== Protein content of human MCF-7-derived 6D breast cancer cells grown with IL-1β [1-346 of 2078] ==

The 6D cells are a clone derived from MCF-7 breast cancer cells that responds strongly to the inflammatory cytokine IL-1β. Through the IL-1 receptor, β-catenin and AKT signalling, IL-1β drives them into an epithelial-mesenchymal transition, giving invasive cells that have lost cell-cell contacts. Here the cells were grown for 48 h with 20 ng/ml human IL-1β, then lysed whole and profiled by label-free data-independent mass spectrometry.

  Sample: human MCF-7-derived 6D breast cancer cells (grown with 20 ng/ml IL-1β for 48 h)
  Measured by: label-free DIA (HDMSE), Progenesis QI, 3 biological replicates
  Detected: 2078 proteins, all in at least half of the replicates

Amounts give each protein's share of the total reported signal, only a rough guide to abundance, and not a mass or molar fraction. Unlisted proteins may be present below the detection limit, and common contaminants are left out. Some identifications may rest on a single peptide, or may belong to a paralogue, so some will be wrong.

  Keratin, type II cytoskeletal 8 (KRT8) [1.3%]
  Keratin, type I cytoskeletal 18 (KRT18) [1.1%]
  Alpha-enolase (ENO1) [1%]
  Keratin, type I cytoskeletal 19 (KRT19) [0.96%]
  Heat shock cognate 71 kDa protein (HSPA8) [0.96%]
  Actin, cytoplasmic 1 (ACTB) [0.91%]
  Heat shock protein HSP 90-beta (HSP90AB1) [0.84%]
  Actin, cytoplasmic 2 (ACTG1) [0.84%]
  Heat shock protein HSP 90-alpha (HSP90AA1) [0.82%]
  Filamin-A (FLNA) [0.75%]
  Pyruvate kinase PKM (PKM) [0.74%]
  60 kDa heat shock protein, mitochondrial (HSPD1) [0.69%]
  Glyceraldehyde-3-phosphate dehydrogenase (GAPDH) [0.65%]
  Fructose-bisphosphate aldolase A (ALDOA) [0.6%]
  Tubulin beta-4B chain (TUBB4B) [0.56%]
  Glucose-6-phosphate 1-dehydrogenase (G6PD) [0.54%]
  Elongation factor 1-alpha 1 (EEF1A1) [0.54%]
  Clathrin heavy chain 1 (CLTC) [0.52%]
  Elongation factor 2 (EEF2) [0.51%]
  L-lactate dehydrogenase A chain (LDHA) [0.49%]
  Phosphoglycerate kinase 1 (PGK1) [0.48%]
  Endoplasmic reticulum chaperone BiP (HSPA5) [0.46%]
  Tubulin alpha-1B chain (TUBA1B) [0.45%]
  Tubulin beta chain (TUBB) [0.45%]
  Nucleolin (NCL) [0.44%]
  Tubulin alpha-1A chain (TUBA1A) [0.43%]
  Tubulin alpha chain (TUBA1C) [0.42%]
  Tubulin beta-4A chain (TUBB4A) [0.42%]
  Nucleophosmin (NPM1) [0.42%]
  14-3-3 protein zeta/delta (YWHAZ) [0.38%]
  ATP synthase F(1) complex subunit beta, mitochondrial (ATP5F1B) [0.36%]
  Tubulin beta-3 chain (TUBB3) [0.35%]
  Tubulin beta-2B chain (TUBB2B) [0.35%]
  Tubulin beta-2A chain (TUBB2A) [0.35%]
  Annexin A2 (ANXA2) [0.34%]
  Elongation factor 1-alpha 2 (EEF1A2) [0.34%]
  Endoplasmin (HSP90B1) [0.33%]
  Triosephosphate isomerase (TPI1) [0.32%]
  Peroxiredoxin-1 (PRDX1) [0.32%]
  ATP synthase F(1) complex subunit alpha, mitochondrial (ATP5F1A) [0.32%]
  Heat shock protein beta-1 (HSPB1) [0.32%]
  Cofilin-1 (CFL1) [0.31%]
  Peptidyl-prolyl cis-trans isomerase A (PPIA) [0.31%]
  Transketolase (TKT) [0.3%]
  Tubulin alpha-3E chain (TUBA3E) [0.3%]
  Heat shock 70 kDa protein 1A (HSPA1A) [0.3%]
  Profilin-1 (PFN1) [0.3%]
  Heat shock 70 kDa protein 1B (HSPA1B) [0.3%]
  Putative heat shock protein HSP 90-beta-3 (HSP90AB3P) [0.29%]
  Stress-70 protein, mitochondrial (HSPA9) [0.28%]
  Protein disulfide-isomerase A4 (PDIA4) [0.28%]
  Alpha-actinin-4 (ACTN4) [0.28%]
  Beta-actin-like protein 2 (ACTBL2) [0.27%]
  Glucose-6-phosphate isomerase (GPI) [0.25%]
  Nucleoside diphosphate kinase B (NME2) [0.25%]
  Fatty acid synthase (FASN) [0.25%]
  Tubulin alpha-4A chain (TUBA4A) [0.25%]
  Alpha-actinin-1 (ACTN1) [0.25%]
  Elongation factor 1-gamma (EEF1G) [0.24%]
  Isocitrate dehydrogenase [NADP], mitochondrial (IDH2) [0.24%]
  Putative annexin A2-like protein (ANXA2P2) [0.23%]
  14-3-3 protein beta/alpha (YWHAB) [0.23%]
  POTE ankyrin domain family member F (POTEF) [0.22%]
  14-3-3 protein epsilon (YWHAE) [0.22%]
  Heat shock-related 70 kDa protein 2 (HSPA2) [0.22%]
  Prelamin-A/C (LMNA) [0.22%]
  POTE ankyrin domain family member E (POTEE) [0.22%]
  Peptidyl-prolyl cis-trans isomerase FKBP4 (FKBP4) [0.21%]
  Cathepsin D (CTSD) [0.21%]
  Nucleoside diphosphate kinase A (NME1) [0.2%]
  Heterogeneous nuclear ribonucleoprotein A1 (HNRNPA1) [0.2%]
  Protein disulfide-isomerase A3 (PDIA3) [0.2%]
  Cathepsin D (A0A1B0GU92) [0.2%]
  Peptidyl-prolyl cis-trans isomerase B (PPIB) [0.2%]
  14-3-3 protein theta (YWHAQ) [0.2%]
  Heterogeneous nuclear ribonucleoprotein A1-like 3 (HNRNPA1L3) [0.2%]
  Heterogeneous nuclear ribonucleoprotein A1-like 2 (HNRNPA1L2) [0.2%]
  High mobility group protein B1 (HMGB1) [0.2%]
  Protein disulfide-isomerase (P4HB) [0.19%]
  T-complex protein 1 subunit beta (CCT2) [0.19%]
  Polyubiquitin-B (UBB) [0.19%]
  Calnexin (CANX) [0.19%]
  Argininosuccinate synthase (ASS1) [0.19%]
  Large ribosomal subunit protein uL30 (RPL7) [0.19%]
  Eukaryotic initiation factor 4A-I (EIF4A1) [0.18%]
  Calreticulin (CALR) [0.18%]
  Ubiquitin-like modifier-activating enzyme 1 (UBA1) [0.18%]
  Tubulin alpha-8 chain (TUBA8) [0.18%]
  UBC protein (UBC) [0.18%]
  Ubiquitin-40S ribosomal protein S27a (RPS27A) [0.18%]
  Cathepsin D (H7C469) [0.17%]
  Heterogeneous nuclear ribonucleoprotein U (HNRNPU) [0.17%]
  UDP-glucose 6-dehydrogenase (UGDH) [0.17%]
  Phosphoglycerate mutase 1 (PGAM1) [0.17%]
  Beta-enolase (ENO3) [0.16%]
  Heterogeneous nuclear ribonucleoprotein H (HNRNPH1) [0.16%]
  Peroxiredoxin-2 (PRDX2) [0.16%]
  Putative heat shock protein HSP 90-beta 2 (HSP90AB2P) [0.16%]
  Heterogeneous nuclear ribonucleoprotein K (HNRNPK) [0.16%]
  ADP-ribosylation factor 3 (ARF3) [0.16%]
  ADP-ribosylation factor (ARF1) [0.16%]
  14-3-3 protein sigma (SFN) [0.16%]
  14-3-3 protein gamma (YWHAG) [0.16%]
  Heterogeneous nuclear ribonucleoproteins A2/B1 (HNRNPA2B1) [0.16%]
  Heat shock 70 kDa protein 1-like (HSPA1L) [0.16%]
  Tubulin beta-6 chain (TUBB6) [0.15%]
  Heat shock 70 kDa protein 6 (HSPA6) [0.15%]
  Clathrin heavy chain 2 (CLTCL1) [0.15%]
  X-ray repair cross-complementing protein 6 (XRCC6) [0.15%]
  Cellular retinoic acid-binding protein 2 (CRABP2) [0.15%]
  14-3-3 protein eta (YWHAH) [0.15%]
  Eukaryotic translation initiation factor 5A-1 (EIF5A) [0.15%]
  Leucine rich pentatricopeptide repeat containing (LRPPRC) [0.15%]
  ADP/ATP translocase 2 (SLC25A5) [0.15%]
  Putative beta-actin-like protein 3 (POTEKP) [0.15%]
  Ras GTPase-activating-like protein IQGAP1 (IQGAP1) [0.15%]
  Protein S100-A9 (S100A9) [0.14%]
  Protein disulfide-isomerase A6 (PDIA6) [0.14%]
  Proteasome activator complex subunit 1 (PSME1) [0.14%]
  Heat shock protein 105 kDa (HSPH1) [0.14%]
  Gelsolin (GSN) [0.14%]
  Filamin-B (FLNB) [0.14%]
  Cullin-associated NEDD8-dissociated protein 1 (CAND1) [0.14%]
  Elongation factor Tu, mitochondrial (TUFM) [0.13%]
  Plectin (PLEC) [0.13%]
  Small ribosomal subunit protein uS3 (RPS3) [0.13%]
  Tubulin beta-8 chain (TUBB8) [0.13%]
  Ezrin (EZR) [0.13%]
  Small ribosomal subunit protein uS4 (RPS9) [0.13%]
  Putative heat shock protein HSP 90-beta 4 (HSP90AB4P) [0.13%]
  ADP/ATP translocase 3 (SLC25A6) [0.13%]
  Dystonin (DST) [0.13%]
  Ras-related protein Rab-1A (RAB1A) [0.13%]
  Myoferlin (MYOF) [0.13%]
  Heterogeneous nuclear ribonucleoprotein M (HNRNPM) [0.12%]
  High mobility group protein B1-like 1 (HMGB1P1) [0.12%]
  Small ribosomal subunit protein eS4, X isoform (RPS4X) [0.12%]
  T-complex protein 1 subunit theta (CCT8) [0.12%]
  ADP-ribosylation factor 1 (F5H423) [0.12%]
  Fructose-bisphosphate aldolase C (ALDOC) [0.12%]
  Gamma-enolase (ENO2) [0.12%]
  Ras-related protein Rab-1B (RAB1B) [0.12%]
  Neutral alpha-glucosidase AB (GANAB) [0.12%]
  Polyadenylate-binding protein (PABPC1) [0.12%]
  Polypyrimidine tract-binding protein 1 (PTBP1) [0.12%]
  Putative heat shock protein HSP 90-alpha A5 (HSP90AA5P) [0.12%]
  Putative heat shock protein HSP 90-alpha A4 (HSP90AA4P) [0.12%]
  Puromycin-sensitive aminopeptidase (NPEPPS) [0.12%]
  Small ribosomal subunit protein eS1 (RPS3A) [0.12%]
  Heat shock protein HSP 90-alpha A2 (HSP90AA2P) [0.12%]
  Cytoplasmic dynein 1 heavy chain 1 (DYNC1H1) [0.11%]
  Nesprin-1 (SYNE1) [0.11%]
  Protein S100-A8 (S100A8) [0.11%]
  SET nuclear proto-oncogene (SET) [0.11%]
  Cofilin-2 (CFL2) [0.11%]
  Large ribosomal subunit protein uL4 (RPL4) [0.11%]
  10 kDa heat shock protein, mitochondrial (HSPE1) [0.11%]
  Large ribosomal subunit protein P2 (RPLP2) [0.11%]
  Malate dehydrogenase, mitochondrial (MDH2) [0.11%]
  Small ribosomal subunit protein uS13 (RPS18) [0.11%]
  Heterogeneous nuclear ribonucleoprotein A3 (HNRNPA3) [0.11%]
  Small ribosomal subunit protein eS8 (RPS8) [0.11%]
  Peroxiredoxin-6 (PRDX6) [0.11%]
  C-1-tetrahydrofolate synthase, cytoplasmic (MTHFD1) [0.11%]
  Probable ATP-dependent RNA helicase DDX5 (DDX5) [0.11%]
  POTE ankyrin domain family member J (POTEJ) [0.11%]
  POTE ankyrin domain family member I (POTEI) [0.11%]
  Annexin A6 (ANXA6) [0.11%]
  Putative Ras-related protein Rab-1C (RAB1C) [0.11%]
  Epiplakin 1 (EPPK1) [0.11%]
  Lupus La protein (SSB) [0.11%]
  T-complex protein 1 subunit delta (CCT4) [0.11%]
  Ribosomal protein L18 (RPL18) [0.11%]
  Large ribosomal subunit protein uL10 (RPLP0) [0.11%]
  Large ribosomal subunit protein eL6 (RPL6) [0.11%]
  Tropomyosin 4 (TPM4) [0.11%]
  Heterogeneous nuclear ribonucleoprotein H2 (HNRNPH2) [0.1%]
  DNA-dependent protein kinase catalytic subunit (PRKDC) [0.1%]
  X-ray repair cross-complementing protein 5 (XRCC5) [0.1%]
  Bifunctional purine biosynthesis protein ATIC (ATIC) [0.1%]
  Protein SETSIP (SETSIP) [0.1%]
  Synaptotagmin binding cytoplasmic RNA interacting protein (SYNCRIP) [0.1%]
  Small ribosomal subunit protein RACK1 (RACK1) [0.1%]
  Heat shock protein 75 kDa, mitochondrial (TRAP1) [0.1%]
  Histone H1.4 (H1-4) [0.1%]
  Phosphoglycerate kinase 2 (PGK2) [0.1%]
  Probable phosphoglycerate mutase 4 (PGAM4) [0.1%]
  Histone H2B type 1-K (H2BC12) [0.1%]
  Heterogeneous nuclear ribonucleoprotein F (HNRNPF) [0.1%]
  Histone H1.2 (H1-2) [0.1%]
  Large ribosomal subunit protein eL13 (RPL13) [0.099%]
  Adenosylhomocysteinase (AHCY) [0.099%]
  Glutamate dehydrogenase 1, mitochondrial (GLUD1) [0.099%]
  Phosphatidylethanolamine-binding protein 1 (PEBP1) [0.098%]
  Large ribosomal subunit protein eL8 (RPL7A) [0.097%]
  Transitional endoplasmic reticulum ATPase (VCP) [0.097%]
  Dolichyl-diphosphooligosaccharide--protein glycosyltransferase subunit 1 (RPN1) [0.097%]
  Rab GDP dissociation inhibitor beta (GDI2) [0.097%]
  Small ribosomal subunit protein eS19 (RPS19) [0.096%]
  GTP-binding nuclear protein Ran (RAN) [0.096%]
  Putative nucleoside diphosphate kinase (NME2P1) [0.096%]
  Proliferation-associated protein 2G4 (PA2G4) [0.094%]
  ADP-ribosylation factor 4 (ARF4) [0.093%]
  Transferrin receptor protein 1 (TFRC) [0.093%]
  Lamin-B1 (LMNB1) [0.092%]
  Unconventional myosin-IXb (MYO9B) [0.091%]
  Poly(rC)-binding protein 1 (PCBP1) [0.091%]
  Small ribosomal subunit protein uS15 (RPS13) [0.091%]
  Damage-control phosphatase ARMT1 (ARMT1) [0.091%]
  ATP-dependent RNA helicase A (DHX9) [0.091%]
  Inorganic pyrophosphatase (PPA1) [0.09%]
  T-complex protein 1 subunit epsilon (CCT5) [0.09%]
  ATP-dependent 6-phosphofructokinase (PFKP) [0.09%]
  ADP-ribosylation factor 5 (ARF5) [0.088%]
  RNA helicase (DDX17) [0.088%]
  Exportin-2 (CSE1L) [0.088%]
  ATP-dependent RNA helicase (EIF4A2) [0.087%]
  Ras-related protein Rab-10 (RAB10) [0.087%]
  28 kDa heat- and acid-stable phosphoprotein (PDAP1) [0.087%]
  Malate dehydrogenase, cytoplasmic (MDH1) [0.087%]
  Trifunctional enzyme subunit alpha, mitochondrial (HADHA) [0.086%]
  Histone H2B (H2BC15) [0.085%]
  Radixin (RDX) [0.085%]
  Zinc finger protein 469 (ZNF469) [0.085%]
  Histone H2B type 1-L (H2BC13) [0.085%]
  Histone H2B type 2-F (H2BC18) [0.085%]
  Hypoxia up-regulated protein 1 (HYOU1) [0.084%]
  Large ribosomal subunit protein uL3 (RPL3) [0.083%]
  Peptidyl-prolyl cis-trans isomerase A-like 4A (PPIAL4A) [0.082%]
  Heparin binding growth factor (HDGF) [0.082%]
  Elongation factor 1-beta (EEF1B2) [0.082%]
  6-phosphogluconate dehydrogenase, decarboxylating (PGD) [0.081%]
  Prohibitin-2 (PHB2) [0.081%]
  Poly [ADP-ribose] polymerase 1 (PARP1) [0.081%]
  Dipeptidyl peptidase 3 (DPP3) [0.081%]
  Non-selective voltage-gated ion channel VDAC1 (VDAC1) [0.08%]
  Phosphoglycerate mutase 2 (PGAM2) [0.08%]
  Heat shock 70 kDa protein 4 (HSPA4) [0.078%]
  Non-POU domain containing octamer binding (NONO) [0.078%]
  Pyruvate kinase PKLR (PKLR) [0.078%]
  Ras-related protein Rab-7a (RAB7A) [0.077%]
  Poly(rC) binding protein 2 (PCBP2) [0.077%]
  Serpin H1 (SERPINH1) [0.077%]
  Pre-mRNA processing factor 8 (PRPF8) [0.077%]
  Large ribosomal subunit protein uL18 (RPL5) [0.076%]
  Small ribosomal subunit protein eS25 (RPS25) [0.075%]
  Nascent polypeptide associated complex subunit alpha (NACA) [0.075%]
  Otoancorin (OTOA) [0.074%]
  Desmoplakin (DSP) [0.074%]
  Elongation factor 1-delta (EEF1D) [0.074%]
  Hemicentin-2 (HMCN2) [0.074%]
  Transaldolase (TALDO1) [0.074%]
  Src substrate cortactin (CTTN) [0.073%]
  Small ribosomal subunit protein uS8 (RPS15A) [0.073%]
  Histone H2A type 1-B/E (H2AC4) [0.073%]
  Glutamate dehydrogenase 2, mitochondrial (GLUD2) [0.073%]
  Histone H2A.J (H2AJ) [0.073%]
  Histone H2A type 2-A (H2AC18) [0.073%]
  Histone H4 (H4C1) [0.073%]
  Small ribosomal subunit protein eS6 (RPS6) [0.073%]
  Ribosomal protein L23a (RPL23A) [0.072%]
  ATP-binding cassette sub-family C member 11 (ABCC11) [0.072%]
  Very long-chain specific acyl-CoA dehydrogenase, mitochondrial (ACADVL) [0.072%]
  Ubiquitin carboxyl-terminal hydrolase 34 (USP34) [0.071%]
  S-formylglutathione hydrolase (ESD) [0.071%]
  RuvB-like 2 (RUVBL2) [0.071%]
  Heterogeneous nuclear ribonucleoprotein C (HNRNPC) [0.07%]
  Annexin A5 (ANXA5) [0.07%]
  Large ribosomal subunit protein eL14 (RPL14) [0.07%]
  Histone H2B type 2-E (H2BC21) [0.07%]
  Histone H2B type 1-J (H2BC11) [0.07%]
  Ras-related protein Rab-8A (RAB8A) [0.07%]
  Splicing factor, proline- and glutamine-rich (SFPQ) [0.07%]
  Small ribosomal subunit protein uS5 (RPS2) [0.069%]
  Non-selective voltage-gated ion channel VDAC2 (VDAC2) [0.069%]
  Na(+)/H(+) exchange regulatory cofactor NHE-RF1 (NHERF1) [0.069%]
  Hexokinase-1 (HK1) [0.069%]
  Cytoplasmic dynein 2 heavy chain 1 (DYNC2H1) [0.069%]
  Tropomyosin alpha-3 chain (TPM3) [0.068%]
  Single-stranded DNA-binding protein, mitochondrial (SSBP1) [0.068%]
  Large ribosomal subunit protein uL13 (RPL13A) [0.068%]
  Dynein heavy chain domain-containing protein 1 (DNHD1) [0.068%]
  Large ribosomal subunit protein uL6 (RPL9) [0.068%]
  Tubulin beta 8B (TUBB8B) [0.068%]
  Histone H2B type 3-B (H2BC26) [0.068%]
  Ras-related protein Rab-8B (RAB8B) [0.067%]
  Small ribosomal subunit protein eS7 (RPS7) [0.067%]
  Putative ribosomal protein uL10-like (RPLP0P6) [0.067%]
  Isoleucine--tRNA ligase, cytoplasmic (IARS1) [0.067%]
  Alanine--tRNA ligase (AARS1) [0.067%]
  Dynein axonemal heavy chain 1 (DNAH1) [0.066%]
  Actin-related protein 2 (ACTR2) [0.066%]
  Small ribosomal subunit protein uS10 (RPS20) [0.066%]
  Xin actin-binding repeat-containing protein 2 (XIRP2) [0.065%]
  Translationally-controlled tumor protein (TPT1) [0.065%]
  Lysine--tRNA ligase (KARS1) [0.065%]
  Tropomyosin alpha-1 chain (TPM1) [0.065%]
  Tubulin beta-1 chain (TUBB1) [0.064%]
  Actinin alpha 3 (ACTN3) [0.064%]
  Glutathione S-transferase Mu 3 (GSTM3) [0.064%]
  Complement component 1 Q subcomponent-binding protein, mitochondrial (C1QBP) [0.064%]
  Intermembrane lipid transfer protein VPS13C (VPS13C) [0.064%]
  ATP-dependent 6-phosphofructokinase, liver type (PFKL) [0.063%]
  Nucleosome assembly protein 1 like 1 (NAP1L1) [0.063%]
  Spectrin beta chain, non-erythrocytic 4 (SPTBN4) [0.063%]
  T-complex protein 1 subunit zeta (CCT6A) [0.062%]
  High mobility group protein B2 (HMGB2) [0.062%]
  Microtubule actin crosslinking factor 1 (MACF1) [0.062%]
  Large ribosomal subunit protein uL11 (RPL12) [0.062%]
  Prohibitin 1 (PHB1) [0.062%]
  Interleukin enhancer-binding factor 3 (ILF3) [0.062%]
  Fructose-1,6-bisphosphatase 1 (FBP1) [0.061%]
  thioredoxin-dependent peroxiredoxin (PRDX4) [0.061%]
  Prohibitin (PHB) [0.061%]
  Large ribosomal subunit protein eL15 (RPL15) [0.061%]
  Alpha-actinin-2 (ACTN2) [0.061%]
  RAB35_ member RAS oncogene family (RAB35) [0.061%]
  Serine hydroxymethyltransferase, mitochondrial (SHMT2) [0.061%]
  Proteasome subunit alpha type-7 (PSMA7) [0.061%]
  AP-1 complex subunit beta-1 (AP1B1) [0.06%]
  Large ribosomal subunit protein uL1 (RPL10A) [0.06%]
  Small ribosomal subunit protein eS24 (RPS24) [0.06%]
  Splicing factor 3B subunit 3 (SF3B3) [0.06%]
  ALMS1 centrosome and basal body associated protein (ALMS1) [0.06%]
  Histone H1.5 (H1-5) [0.06%]
  Large ribosomal subunit protein eL22 (RPL22) [0.059%]
  Ras-related protein Rab-15 (RAB15) [0.059%]
  Golgin subfamily A member 3 (GOLGA3) [0.059%]
  Ubiquitin-conjugating enzyme E2 K (UBE2K) [0.059%]
  Adenylyl cyclase-associated protein 1 (CAP1) [0.059%]
  AP-2 complex subunit beta (AP2B1) [0.059%]
  Glyceraldehyde-3-phosphate dehydrogenase, testis-specific (GAPDHS) [0.058%]
  B-cell receptor-associated protein 31 (BCAP31) [0.058%]
  Nucleoprotein TPR (TPR) [0.058%]
  Large ribosomal subunit protein uL2 (RPL8) [0.058%]
  Alpha-centractin (ACTR1A) [0.058%]
  Amino acid transporter heavy chain SLC3A2 (SLC3A2) [0.058%]
  Solute carrier family 25 member 3 (SLC25A3) [0.057%]
  T-complex protein 1 subunit eta (CCT7) [0.057%]
  Activator of 90 kDa heat shock protein ATPase homolog 1 (AHSA1) [0.057%]
  Myosin-9 (MYH9) [0.057%]
  Large ribosomal subunit protein uL24 (RPL26) [0.056%]
  Glucosylceramide transporter ABCA12 (ABCA12) [0.056%]
  Moesin (MSN) [0.056%]
  Peroxiredoxin-5, mitochondrial (PRDX5) [0.056%]
  L-lactate dehydrogenase A-like 6A (LDHAL6A) [0.056%]

Keratins 8, 18 and 19 still head the list, alongside glycolytic enzymes, heat shock proteins, actin, filamin A and tubulins. Among the more abundant proteins are the actin regulators cofilin-1 and HSPB1. Because 6D is a separate clone, any differences from parental MCF-7 cells can reflect clonal traits as well as IL-1β exposure.